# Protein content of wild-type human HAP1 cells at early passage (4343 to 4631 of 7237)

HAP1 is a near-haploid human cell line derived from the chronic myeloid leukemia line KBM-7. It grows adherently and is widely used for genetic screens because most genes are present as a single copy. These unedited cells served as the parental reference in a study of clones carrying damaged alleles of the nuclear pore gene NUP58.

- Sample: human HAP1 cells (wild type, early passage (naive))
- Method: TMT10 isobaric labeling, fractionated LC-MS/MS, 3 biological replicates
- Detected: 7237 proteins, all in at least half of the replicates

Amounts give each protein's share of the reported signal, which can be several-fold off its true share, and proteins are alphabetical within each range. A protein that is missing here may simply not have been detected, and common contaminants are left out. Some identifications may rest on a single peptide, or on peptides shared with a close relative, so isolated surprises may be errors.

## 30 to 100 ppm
- AAAS, Aladin
- ACAD10, Acyl-CoA dehydrogenase family member 10
- ACBD5, Acyl-CoA-binding domain-containing protein 5
- ADA, Adenosine deaminase
- AEBP2, Zinc finger protein AEBP2
- AGPAT3, 1-acyl-sn-glycerol-3-phosphate acyltransferase gamma
- ALG10, Dol-P-Glc:Glc(2)Man(9)GlcNAc(2)-PP-Dol alpha-1,2-glucosyltransferase
- ANAPC10, Anaphase-promoting complex subunit 10
- ANKRD13A, Ankyrin repeat domain-containing protein 13A
- APTX, Aprataxin
- ARHGEF26, Rho guanine nucleotide exchange factor 26
- ARL14EP, ARL14 effector protein
- ATE1, Arginyl-tRNA--protein transferase 1
- ATG2A, Autophagy-related protein 2 homolog A
- ATG3, Ubiquitin-like-conjugating enzyme ATG3
- ATP5ME, ATP synthase F(0) complex subunit e, mitochondrial
- ATP6V1G1, V-type proton ATPase subunit G 1
- AXIN1, Axin-1
- BABAM1, BRISC and BRCA1-A complex member 1
- BAG5, BAG family molecular chaperone regulator 5
- BAZ2B, Bromodomain adjacent to zinc finger domain protein 2B
- BCAR1, Breast cancer anti-estrogen resistance protein 1
- BOLA2, BolA-like protein 2
- BRCA1, Breast cancer type 1 susceptibility protein
- BRPF1, Peregrin
- BRWD3, Bromodomain and WD repeat-containing protein 3
- BST2, Bone marrow stromal antigen 2
- BTBD2, BTB/POZ domain-containing protein 2
- BUD31, Protein BUD31 homolog
- C11orf68, UPF0696 protein C11orf68
- C12ORF43, Chromosome 12 open reading frame 43, isoform CRA_a
- C15orf39, Uncharacterized protein C15orf39
- CALCOCO2, Calcium-binding and coiled-coil domain-containing protein 2
- CAMKK2, Calcium/calmodulin-dependent protein kinase kinase 2
- CCNT2, Cyclin-T2
- CD81, Tetraspanin
- CDCA7, Cell division cycle-associated protein 7
- CDK9, Cyclin-dependent kinase 9
- CDKN3, Cyclin-dependent kinase inhibitor 3
- CEP120, Centrosomal protein of 120 kDa
- CEP44, Centrosomal protein of 44 kDa
- CEP76, Centrosomal protein of 76 kDa
- CERS5, Ceramide synthase 5
- CHD9, Chromodomain-helicase-DNA-binding protein 9
- CHST14, Carbohydrate sulfotransferase 14
- CIAO1, Probable cytosolic iron-sulfur protein assembly protein CIAO1
- CLCN3, Chloride channel protein
- CNNM3, Metal transporter CNNM3
- CNOT11, CCR4-NOT transcription complex subunit 11
- CNPY2, Protein canopy homolog 2
- CNPY3, Protein canopy homolog 3
- COMMD4, COMM domain-containing protein 4
- COQ8B, Atypical kinase COQ8B, mitochondrial
- CRLF3, Cytokine receptor-like factor 3
- CRYZL1, Quinone oxidoreductase-like protein 1
- CTDP1, RNA polymerase II subunit A C-terminal domain phosphatase
- CTSH, Pro-cathepsin H
- CTSV, Cathepsin L2
- CUEDC2, CUE domain-containing protein 2
- D2HGDH, D-2-hydroxyglutarate dehydrogenase, mitochondrial
- DCLK2, Serine/threonine-protein kinase DCLK2
- DCP1B, mRNA-decapping enzyme 1B
- DEPDC1, DEP domain-containing protein 1A
- DERPC, Decreased expression in renal and prostate cancer protein
- DMXL2, DmX-like protein 2
- DNAH5, Dynein axonemal heavy chain 5
- DNAJB2, DnaJ homolog subfamily B member 2
- DNAJB4, DnaJ homolog subfamily B member 4
- DUSP23, Dual specificity protein phosphatase 23
- DVL3, Segment polarity protein dishevelled homolog DVL-3
- E7EQ34, Golgi SNAP receptor complex member 2
- EIF2AK1, Eukaryotic translation initiation factor 2-alpha kinase 1
- EMC6, ER membrane protein complex subunit 6
- EML2, Echinoderm microtubule-associated protein-like 2
- ENDOG, Endonuclease G, mitochondrial
- ERCC1, DNA excision repair protein ERCC-1
- ERLEC1, Endoplasmic reticulum lectin 1
- ETNK1, Ethanolamine kinase 1
- FAM118B, Protein FAM118B
- FARP2, FERM, RhoGEF and pleckstrin domain-containing protein 2
- FARS2, Phenylalanine--tRNA ligase, mitochondrial
- FBRS, Probable fibrosin-1
- FBXO18, F-box DNA helicase 1
- FBXO28, F-box only protein 28
- FBXW9, F-box/WD repeat-containing protein 9
- FCF1, Chromosome 14 open reading frame 111, isoform CRA_a
- FCHO2, F-BAR domain only protein 2
- FGFR1, Fibroblast growth factor receptor
- FKBP7, Peptidyl-prolyl cis-trans isomerase FKBP7
- FOXP1, Forkhead box protein P1
- GAB1, GRB2-associated-binding protein 1
- GAB2, GRB2-associated-binding protein 2
- GAR1, H/ACA ribonucleoprotein complex subunit 1
- GGA3, ADP-ribosylation factor-binding protein GGA3
- GLTP, Glycolipid transfer protein
- GNAO1, Guanine nucleotide-binding protein G(o) subunit alpha
- GNB1, Guanine nucleotide-binding protein G(I)/G(S)/G(T) subunit beta-1
- GORASP2, Golgi reassembly-stacking protein 2
- GRAMD1A, GRAM domain-containing protein 1A
- GRB10, Growth factor receptor-bound protein 10
- GSK3B, Glycogen synthase kinase-3 beta
- GTF2H2C, General transcription factor IIH subunit 2-like protein
- GYG2, Glycogenin-2
- H2BC12L, Histone H2B type F-S
- H6PD, GDH/6PGL endoplasmic bifunctional protein
- HAUS5, HAUS augmin-like complex subunit 5
- HEBP2, Heme-binding protein 2
- HMCN1, Hemicentin-1
- HMGCR, 3-hydroxy-3-methylglutaryl-coenzyme A reductase
- HOMER3, Homer protein homolog 3
- HSPA13, Heat shock 70 kDa protein 13
- HYCC1, Hyccin
- IKBKB, Inhibitor of nuclear factor kappa-B kinase subunit beta
- IMPACT, Protein IMPACT
- INTS10, Integrator complex subunit 10
- INTS8, Integrator complex subunit 8
- IQCB1, IQ calmodulin-binding motif-containing protein 1
- ITPA, Inosine triphosphate pyrophosphatase
- KCTD5, BTB/POZ domain-containing protein KCTD5
- KDM4A, Lysine-specific demethylase 4A
- KHK, Ketohexokinase
- KIF16B, Kinesin-like protein KIF16B
- KLHL13, Kelch-like protein 13
- KPNA4, Importin subunit alpha-3
- KSR1, Kinase suppressor of Ras 1
- LENG1, Leukocyte receptor cluster member 1
- LENG9, Leukocyte receptor cluster member 9
- LSM3, U6 snRNA-associated Sm-like protein LSm3
- LYSMD2, LysM and putative peptidoglycan-binding domain-containing protein 2
- MAD2L2, Mitotic spindle assembly checkpoint protein MAD2B
- MAGI3, Membrane-associated guanylate kinase, WW and PDZ domain-containing protein 3
- MAP3K3, Mitogen-activated protein kinase kinase kinase 3
- MAP9, MAP9 protein
- MAPK9, Mitogen-activated protein kinase 9
- MAPRE3, Microtubule-associated protein RP/EB family member 3
- MBIP, MAP3K12-binding inhibitory protein 1
- MED24, Mediator of RNA polymerase II transcription subunit 24
- MED6, Mediator of RNA polymerase II transcription subunit 6
- METTL9, Protein-L-histidine N-pros-methyltransferase
- MGRN1, E3 ubiquitin-protein ligase MGRN1
- MIEF1, Mitochondrial dynamics protein MID51
- MLF2, Myeloid leukemia factor 2
- MMGT1, ER membrane protein complex subunit 5
- MMS22L, Protein MMS22-like
- MND1, Meiotic nuclear division protein 1 homolog
- MRPL51, 39S ribosomal protein L51, mitochondrial
- MRPS30, 28S ribosomal protein S30, mitochondrial
- MUL1, Mitochondrial ubiquitin ligase activator of NFKB 1
- MYO9A, Unconventional myosin-IXa
- NADSYN1, Glutamine-dependent NAD(+) synthetase
- NCAPH2, Condensin-2 complex subunit H2
- NCOA7, Nuclear receptor coactivator 7
- NDUFA7, NADH dehydrogenase [ubiquinone] 1 alpha subcomplex subunit 7
- NDUFA8, NADH dehydrogenase [ubiquinone] 1 alpha subcomplex subunit 8
- NEO1, Neogenin
- NEPRO, Nucleolus and neural progenitor protein
- NISCH, Nischarin
- NOVA1, RNA-binding protein Nova-1
- NUBPL, Iron-sulfur cluster transfer protein NUBPL
- OTUD5, OTU domain-containing protein 5
- OTUD6B, OTU domain containing 6B, isoform CRA_b
- PAFAH1B3, Platelet-activating factor acetylhydrolase IB subunit alpha1
- PAXIP1, PAX-interacting protein 1
- PDZD8, PDZ domain-containing protein 8
- PEX11B, Peroxisomal membrane protein 11B
- PEX16, Peroxisomal membrane protein PEX16
- PFDN1, Prefoldin subunit 1
- PIBF1, Progesterone-induced-blocking factor 1
- PIP5K1A, Phosphatidylinositol 4-phosphate 5-kinase type-1 alpha
- PLEKHG3, Pleckstrin homology domain-containing family G member 3
- PLXNC1, Plexin-C1
- PMS2, Mismatch repair endonuclease PMS2
- PNKP, Bifunctional polynucleotide phosphatase/kinase
- POC5, Centrosomal protein POC5
- POLE3, DNA polymerase epsilon subunit 3
- PPFIBP2, Liprin-beta-2
- PPIP5K2, Inositol hexakisphosphate and diphosphoinositol-pentakisphosphate kinase 2
- PPP4R4, Serine/threonine-protein phosphatase 4 regulatory subunit 4
- PPP6R2, Serine/threonine-protein phosphatase 6 regulatory subunit 2
- PRDM2, PR domain zinc finger protein 2
- PRKRIP1, PRKR-interacting protein 1
- PRR11, Proline-rich protein 11
- PRUNE2, Protein prune homolog 2
- PSMC3IP, Homologous-pairing protein 2 homolog
- PUM2, Pumilio homolog 2
- PVR, Poliovirus receptor
- PYROXD1, Pyridine nucleotide-disulfide oxidoreductase domain-containing protein 1
- RAB11B, Ras-related protein Rab-11B
- RAB11FIP5, Rab11 family-interacting protein 5
- RAB3A, Ras-related protein Rab-3A
- RAB5A, Ras-related protein Rab-5A
- RABL3, Rab-like protein 3
- RAD51AP1, RAD51-associated protein 1
- RALBP1, RalA-binding protein 1
- RALGAPA2, Ral GTPase-activating protein subunit alpha-2
- RALGPS2, Ras-specific guanine nucleotide-releasing factor RalGPS2
- RANBP6, Ran-binding protein 6
- RAP1A, Ras-related protein Rap-1A
- RASAL2, Ras GTPase-activating protein nGAP
- RBM4, RNA-binding protein 4
- RC3H2, Roquin-2
- RCC1L, RCC1-like G exchanging factor-like protein
- RCOR3, REST corepressor 3
- REL, Proto-oncogene c-Rel
- RERE, Arginine-glutamic acid dipeptide repeats protein
- REXO1, RNA exonuclease 1 homolog
- RHPN2, Rhophilin-2
- RMND1, Required for meiotic nuclear division protein 1 homolog
- RNF10, E3 ubiquitin-protein ligase RNF10
- RNF123, E3 ubiquitin-protein ligase RNF123
- RSBN1, Round spermatid basic protein 1
- RWDD1, RWD domain-containing protein 1
- SAMD4B, Protein Smaug homolog 2
- SC5D, Lathosterol oxidase
- SCAI, Protein SCAI
- SDHAF3, Succinate dehydrogenase assembly factor 3, mitochondrial
- SDR39U1, Epimerase family protein SDR39U1
- SECISBP2, Selenocysteine insertion sequence-binding protein 2
- SEPSECS, O-phosphoseryl-tRNA(Sec) selenium transferase
- SERPINF1, Pigment epithelium-derived factor
- SFXN4, Sideroflexin-4
- SGSH, N-sulphoglucosamine sulphohydrolase
- SIX3, Homeobox protein SIX3
- SLC25A33, Solute carrier family 25 member 33
- SLC7A3, Cationic amino acid transporter 3
- SLX9, Ribosome biogenesis protein SLX9 homolog
- SMYD2, N-lysine methyltransferase SMYD2
- SMYD5, Protein-lysine N-trimethyltransferase SMYD5
- SNAPIN, SNARE-associated protein Snapin
- SNTA1, Alpha-1-syntrophin
- SPIRE1, Protein spire homolog 1
- SQOR, Sulfide:quinone oxidoreductase, mitochondrial
- STARD10, PCTP-like protein
- STAT6, Signal transducer and activator of transcription 6
- STX8, Syntaxin-8
- STXBP4, Syntaxin-binding protein 4
- SUMF2, Sulfatase-modifying factor 2
- TAB2, TGF-beta-activated kinase 1 and MAP3K7-binding protein 2
- TAF12, Transcription initiation factor TFIID subunit 12
- TARS3, Threonine--tRNA ligase 2, cytoplasmic
- TBL1X, F-box-like/WD repeat-containing protein TBL1X
- TCF12, Transcription factor 12
- TDP2, Tyrosyl-DNA phosphodiesterase 2
- TERF1, Telomeric repeat-binding factor 1
- TET1, Methylcytosine dioxygenase TET1
- TIMM29, Mitochondrial import inner membrane translocase subunit Tim29
- TLCD3A, TLC domain-containing protein 3A
- TMCC3, Transmembrane and coiled-coil domain family 3, isoform CRA_c
- TMCO1, Calcium load-activated calcium channel
- TMED3, Transmembrane emp24 domain-containing protein 3
- TMEM106B, Transmembrane protein 106B
- TMEM181, Transmembrane protein 181
- TMEM41A, Transmembrane protein 41A
- TNIP1, TNFAIP3-interacting protein 1
- TOLLIP, Toll-interacting protein
- TOMM7, Mitochondrial import receptor subunit TOM7 homolog
- TOP3B, DNA topoisomerase
- TOR1A, Torsin-1A
- TOX4, TOX high mobility group box family member 4
- TPBG, Trophoblast glycoprotein
- TPM2, Tropomyosin beta chain
- TRIM27, Zinc finger protein RFP
- TRIM32, E3 ubiquitin-protein ligase TRIM32
- TRIP6, Thyroid receptor-interacting protein 6
- TRMT61A, tRNA (adenine(58)-N(1))-methyltransferase catalytic subunit TRMT61A
- TSC1, Hamartin
- TSEN2, tRNA-splicing endonuclease subunit Sen2
- TTYH3, Protein tweety homolog 3
- TUBB2A, Tubulin beta-2A chain
- UBE2H, Ubiquitin-conjugating enzyme E2 H
- UGGT2, UDP-glucose:glycoprotein glucosyltransferase 2
- USP1, Ubiquitin carboxyl-terminal hydrolase 1
- VIMP, Selenoprotein S
- VMA21, Vacuolar ATPase assembly integral membrane protein VMA21
- WDR13, WD repeat-containing protein 13
- WDR55, WD repeat-containing protein 55
- WDR7, WD repeat-containing protein 7
- XPR1, Solute carrier family 53 member 1
- YIF1B, Protein YIF1B
- ZBED4, Zinc finger BED domain-containing protein 4
- ZBTB33, Transcriptional regulator Kaiso
- ZCRB1, Zinc finger CCHC-type and RNA-binding motif-containing protein 1
- ZDHHC20, Palmitoyltransferase ZDHHC20
- ZKSCAN8, Zinc finger protein with KRAB and SCAN domains 8
- ZNF106, Zinc finger protein 106
- ZNF384, Zinc finger protein 384
- ZNF800, Zinc finger protein 800
- ZNF830, Zinc finger protein 830
- ZPR1, Zinc finger protein ZPR1